## Danio rerio N-lysine methyltransferase SMYD2-B (smyd2b)

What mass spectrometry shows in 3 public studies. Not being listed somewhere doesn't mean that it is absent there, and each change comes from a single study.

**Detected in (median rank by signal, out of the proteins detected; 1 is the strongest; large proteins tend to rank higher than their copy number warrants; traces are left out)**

• larval trunk [no. 1600 of 5700 (1 study)]
• embryo [no. 1900 of 7700 (1 study)]
• ventricle [no. 3100 of 5000 (1 study)]